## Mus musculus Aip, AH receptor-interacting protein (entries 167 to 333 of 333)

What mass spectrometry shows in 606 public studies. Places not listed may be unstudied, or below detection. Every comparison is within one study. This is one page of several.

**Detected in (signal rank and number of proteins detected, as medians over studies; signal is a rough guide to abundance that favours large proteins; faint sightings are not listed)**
visceral adipose tissue	no. 2200 of 6300 (2 studies, 2000 to 2400)
cardiac outflow tract	no. 2200 of 6200 (1 study)
bone marrow-derived dendritic cells	no. 1500 of 2900 (2 studies, 1400 to 1600)
reticulocytes	no. 1400 of 2700 (1 study)
brain	no. 2000 of 5000 (40 studies, middle half 1700 to 2400)
muscle satellite cells	no. 1400 of 2700 (1 study)
fetal liver HSPCs	no. 1700 of 3800 (1 study)
pericytes	no. 2000 of 5000 (1 study)
neocortex	no. 2000 of 5100 (1 study)
Pfa1 cells	no. 1800 of 4100 (1 study)
lung adenocarcinoma cells	no. 2100 of 5500 (1 study)
cerebral cortex	no. 2000 of 5000 (13 studies, middle half 1600 to 2300)
hepatoma cells	no. 2600 of 8600 (1 study)
forebrain	no. 2500 of 7600 (1 study)
hippocampus	no. 2000 of 4800 (31 studies, middle half 1700 to 2200)
preosteoclasts	no. 2100 of 5600 (1 study)
ventral tegmental area	no. 1600 of 3200 (1 study)
pancreatic epithelial cells	no. 2100 of 5400 (1 study)
olfactory bulb	no. 1700 of 3600 (3 studies, 1100 to 1800)
blastocyst	no. 2100 of 5200 (2 studies, 1800 to 2400)
skeletal muscle	no. 1800 of 3800 (8 studies, middle half 1600 to 2400)
B16 cells	no. 2200 of 5600 (1 study)
small intestine	no. 2200 of 6000 (2 studies, 1800 to 2700)
KP-1 cells	no. 1800 of 3600 (1 study)
head	no. 2200 of 5800 (1 study)
colon epithelial cells	no. 2400 of 6800 (3 studies, 1400 to 3500)
right atrium	no. 2200 of 5500 (1 study)
lens	no. 1600 of 3100 (2 studies, 1600 to 1700)
NSC-34 cells	no. 2300 of 6300 (1 study)
retinal progenitor cells	no. 2000 of 4700 (1 study)
spinal cord	no. 1700 of 3500 (3 studies, 1300 to 2800)
primary hepatocytes	no. 2100 of 4900 (2 studies, 1200 to 2900)
hippocampal CA pyramidal cell layer	no. 1800 of 3800 (1 study)
dentate gyrus granule cell layer	no. 1800 of 3700 (1 study)
thalamus	no. 2800 of 8800 (1 study)
reprogrammed hepatocytes	no. 1800 of 3800 (1 study)
prefrontal cortex	no. 2200 of 5600 (4 studies, 1200 to 2600)
cortical neurons (Mus musculus with West Nile virus)	no. 2100 of 4800 (1 study)
left atrium	no. 2300 of 5500 (1 study)
bone marrow-derived dendritic cells (Mus musculus with Murine coronavirus)	no. 1600 of 2600 (1 study)
spinal cord neural stem cells	no. 2300 of 5400 (1 study)
lung tumor-derived cells	no. 1400 of 2000 (1 study)
kidney abscess (Mus musculus with Staphylococcus aureus)	no. 1400 of 2100 (1 study)
intestine	no. 2700 of 7600 (3 studies, 1500 to 3100)
B16-F10 cells	no. 2700 of 7400 (1 study)
colon epithelium (Mus musculus with Citrobacter rodentium)	no. 2500 of 6300 (1 study)
Paneth cells (Mus musculus with Salmonella enterica)	no. 2100 of 4600 (1 study)
CT26 cells	no. 1400 of 2100 (1 study)
embryonic stem cells	no. 2200 of 5000 (23 studies, middle half 2000 to 2700)
activated CD4+ T cells	no. 2200 of 4600 (2 studies, 2100 to 2200)
Th17 cells	no. 2100 of 4600 (2 studies, 1200 to 3100)
Paneth cells	no. 2100 of 4600 (1 study)
kidney	no. 2400 of 5900 (17 studies, middle half 2300 to 2800)
rectus femoris muscle	no. 1700 of 2700 (1 study)
brown adipose tissue	no. 2200 of 4700 (7 studies, 1500 to 2700)
round spermatids	no. 2600 of 6100 (2 studies, 2500 to 2700)
abscess interface (Mus musculus with Staphylococcus aureus)	no. 1500 of 2200 (1 study)
muscle	no. 1900 of 3500 (2 studies, 1600 to 2300)
spinal cord stem cell cultures	no. 2300 of 4900 (1 study)
jejunum	no. 2700 of 6700 (2 studies, 2200 to 3200)
neural progenitor cells	no. 2300 of 4600 (2 studies, 1600 to 2900)
lens fiber cells	no. 1600 of 2300 (1 study)
pancreas	no. 2900 of 7400 (2 studies, 2800 to 3000)
tibialis anterior muscle	no. 1800 of 3000 (1 study)
heart	no. 2300 of 4800 (17 studies, middle half 1900 to 2700)
immortalized macrophages	no. 2000 of 3400 (2 studies, 1100 to 2900)
midbrain	no. 2400 of 5100 (1 study)
MIN6 cells	no. 2600 of 5600 (2 studies, 1800 to 3300)
liver endothelial cells	no. 2200 of 4100 (1 study)
liver	no. 2500 of 5300 (63 studies, middle half 2100 to 2800)
cortico-hippocampal neurons	no. 2100 of 3800 (1 study)
alveolar macrophages	no. 2200 of 4000 (1 study)
Y1 cells	no. 2100 of 3400 (1 study)
glomerulus	no. 2300 of 4200 (5 studies, 700 to 2700)
diaphragm	no. 2800 of 6100 (1 study)
intestinal crypts	no. 2200 of 3800 (2 studies, 2200 to 2300)
testis	no. 2900 of 6600 (6 studies, 2400 to 3300)
sublingual gland	no. 2300 of 3900 (1 study)
quadriceps muscle	no. 2400 of 4200 (2 studies, 2100 to 2800)
gastrocnemius muscle	no. 2300 of 3800 (4 studies, 1400 to 2600)
mesangial cells	no. 2200 of 3500 (1 study)
ML-1 cells	no. 3200 of 7000 (1 study)
liver-recruited macrophages	no. 2600 of 4600 (1 study)
left ventricle	no. 2700 of 4900 (4 studies, 2300 to 3500)
soleus muscle	no. 2700 of 4900 (4 studies, 2300 to 3300)
heart left ventricle	no. 2600 of 4600 (2 studies, 2100 to 3200)
cecum	no. 2500 of 4200 (1 study)
cultured hippocampal neurons	no. 2600 of 4400 (1 study)
E0771 cells	no. 3000 of 6000 (1 study)
circle of Willis	no. 2500 of 4000 (1 study)
right ventricle	no. 2800 of 4900 (3 studies, 2200 to 2800)
intestinal organoids	no. 3000 of 5300 (2 studies, 2800 to 3100)
gastruloids	no. 2900 of 5000 (1 study)
glomerular endothelial cells	no. 2600 of 4000 (1 study)
CGR8 cells	no. 3300 of 6000 (1 study)
cortical astrocytes	no. 3500 of 6500 (1 study)
MH22a cells	no. 3500 of 6300 (1 study)
hepatocytes	no. 3700 of 6600 (3 studies, 1100 to 4500)
N9 microglia	no. 3700 of 6300 (1 study)
kidney tubules	no. 3600 of 6100 (2 studies, 3200 to 4100)
intestinal epithelial cells	no. 4100 of 7300 (1 study)
ileum	no. 3800 of 6100 (1 study)
distal colon	no. 3900 of 6000 (1 study)
proximal colon	no. 3900 of 5900 (1 study)

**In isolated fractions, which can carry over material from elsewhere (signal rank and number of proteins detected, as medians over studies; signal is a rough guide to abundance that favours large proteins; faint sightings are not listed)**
C2C12 cells, cytoplasm	no. 680 of 6900 (1 study)
bone marrow, cytoplasm	no. 760 of 7300 (1 study)
bone marrow neutrophils, neutrophil extracellular traps	no. 620 of 4600 (1 study)
mesothelial cells, cytosol	no. 620 of 4200 (1 study)
hepatic stellate cells, cytosol	no. 720 of 3100 (1 study)
bone marrow neutrophils, neutrophil extracellular traps (Mus musculus with SFTS virus)	no. 930 of 4200 (1 study)
small intestinal epithelial cells, cytosol	no. 1000 of 4900 (1 study)
T-cell blasts, exosomes	no. 830 of 3100 (1 study)
lung, nuclear extract	no. 1300 of 7400 (1 study)
kidney, nuclear extract	no. 1600 of 7200 (1 study)
hippocampus, cytosol	no. 1800 of 7800 (1 study)
cerebral cortex, cytosol	no. 2000 of 8200 (1 study)
gonadal white adipocytes, culture medium	no. 1900 of 6900 (1 study)
striatum, synaptosomes	no. 2300 of 7800 (1 study)
bone marrow, membranes	no. 2500 of 8500 (1 study)

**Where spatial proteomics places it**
cytoplasm	liver

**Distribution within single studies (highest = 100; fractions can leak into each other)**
thymus 100, spleen 97, lung 16
late 1-cell embryo 100, late 2-cell embryo 98, MII oocytes 96, 4-cell embryo 86, down to blastocyst 26
lung 100, subcutaneous white adipose tissue 97, gonadal adipose tissue 92, brain 91, down to heart 46
fractions of neural stem cells: cytosol 100, whole 82, nucleus 34
fractions of 4T1 cells: large extracellular vesicles 100, blebbisomes 84, small extracellular vesicles 72, 2800 g pellet 49, down to motile vesicles 22

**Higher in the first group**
trametinib plus nintedanib (7 days) vs untreated [secreted proteins in concentrated culture supernatant of mouse 9091 pancreatic cancer cells]: 1.5× (n=3)
DSS colitis day 10 vs healthy [decellularized extracellular matrix of colon from mice]: 2.5× (n=5)
day 3 vs day 0 of reprogramming, CYLD-deficient [mouse embryonic fibroblasts and early iPSC colonies during reprogramming with Yamanaka factors]: 1.7× (n=3)
heterozygous Chchd10 mutant knock-in vs wild type [heart tissue of mice]: 1.4× (n=4)
LPS (6 h) vs untreated [immortalized mouse macrophages (wild type)]: 1.9× (n=3)
LPS (24 h) vs untreated [immortalized mouse macrophages (wild type)]: 1.6× (n=3)
LPS (6 h) vs untreated, in MARCKS knockout cells [immortalized mouse macrophages with CRISPR MARCKS knockout]: 1.5× (n=3)
LPS (24 h) vs untreated, in MARCKS knockout cells [immortalized mouse macrophages with CRISPR MARCKS knockout]: 1.6× (n=3)
unilateral ureteral obstruction vs sham operation [kidney of adult mice]: 1.6× (n=5)
hepatocyte-specific Atg7 knockout vs control [cytoplasmic fraction of livers from 3-month-old C57BL/6 mice]: 1.8×
hepatocyte Atg7 knockout with p62 S351A vs control [cytoplasmic fraction of livers from 3-month-old C57BL/6 mice]: 1.8×
lean-mouse adipocyte EVs (ultracentrifugation) vs vehicle [SILAC heavy-labelled mouse MIN6 insulinoma cells]: 1.5× (n=4)
obese-mouse adipocyte EVs (ultracentrifugation) vs vehicle [SILAC heavy-labelled mouse MIN6 insulinoma cells]: 1.5× (n=4)
postnatal day 5 vs day 2 [oocytes isolated from mouse ovaries]: 1.9× (n=6)
Pkp2 conditional knockout vs control [right ventricle of mice]: 1.4× (n=5)
p300/CBP double knockout (day 5) vs wild type [tibialis anterior skeletal muscle of adult mice]: 1.4× (n=3)

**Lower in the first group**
anti-CD40 + IL-4 (40 h) vs naive [B cells purified from lymph nodes of adult C57BL/6 mice]: 1.5× (n=3)
anti-IgM + IL-4 (40 h) vs naive [B cells purified from lymph nodes of adult C57BL/6 mice]: 1.6× (n=3)
Compound 27 Elovl1 inhibitor (7 days) vs vehicle [membrane fraction of bone marrow cells from INR leukemic mice co-cultured with bone marrow endothelial cells]: 2.5× (n=3)
sorafenib vs DMSO [C2C12 mouse myotubes]: 1.9× (n=3)
CD3/CD28 activation for 48 h vs non-stimulated, empty vector [primary CD4+ T cells from mice transduced with an empty vector]: 1.8× (n=4)
CYLD-deficient vs wild-type, day 3 of reprogramming [mouse embryonic fibroblasts and early iPSC colonies during reprogramming with Yamanaka factors]: 2.1× (n=3)
CYLD-deficient vs wild-type, day 4 of reprogramming [mouse embryonic fibroblasts and early iPSC colonies during reprogramming with Yamanaka factors]: 1.6× (n=3)
COX10 knockout vs wild type [gastrocnemius muscle of adult male mice]: 1.7× (n=3)
6-AN/Cys@ZIF-8 (24 h) vs untreated [mouse Hepa1-6 hepatoma cells]: 1.5× (n=4)
osmotic stress (sucrose 450 mosm/L, 24 h) vs control medium, both mock transfected [mouse embryonic fibroblast (MEF) cells]: 1.7× (n=5)
osmotic stress (sucrose 450 mosm/L, 24 h) vs control medium, both Bpgm knockdown [mouse embryonic fibroblast (MEF) cells]: 1.6× (n=5)

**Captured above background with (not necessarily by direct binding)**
light irradiation (100 mA) vs no light [biotin-labeled proteins enriched from mouse cerebellum after in vivo photo-proximity labeling with GRID2 nanobody Nb381-DBF and labeling reagent 1]: quantified only in light 100 mA (n=2)
ATG7(1) pull-down vs empty vector pull-down [anti-FLAG pull-downs from Atg7 knockout mouse embryonic fibroblasts]: 3× (n=3)

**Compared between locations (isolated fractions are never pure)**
MoVes vs small EVs [extracellular vesicles from mouse 4T1 breast cancer cells]: 2.9× lower (n=3)
MoVes vs large EVs [extracellular vesicles from mouse 4T1 breast cancer cells]: 5.3× lower (n=3)
brain capillary fraction vs whole brain lysate [Mus musculus]: 2.4× lower (n=4)
kidney vs brain [Mus musculus]: 1.7× lower (n=2)
kidney vs liver, ZT4 [Mus musculus nuclear extract]: 1.7× higher (n=3)
kidney vs liver, ZT7 [Mus musculus nuclear extract]: 1.6× higher (n=3)
liver vs brain [Mus musculus]: 1.5× lower (n=2)
lung vs liver, ZT7 [Mus musculus nuclear extract]: 2.3× higher (n=3)
nucleus vs whole cell input [mouse neural stem cells]: 2.4× lower (n=4)
nucleus vs cytosol [mouse neural stem cells]: 3× lower (n=4)
preCFU-E vs preMegE, both wild type [Mus musculus]: 1.6× lower (n=3)
outer nuclear layer vs photoreceptor segments, in control mice [Mus musculus]: 1.8× lower (n=6)

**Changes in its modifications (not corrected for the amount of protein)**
S48 phosphorylation (O08915): ruxolitinib and EPO vs EPO alone, wild-type JAK2 [mouse Ba/F3 pro-B cells expressing JAK2]: 2.8× lower (n=4)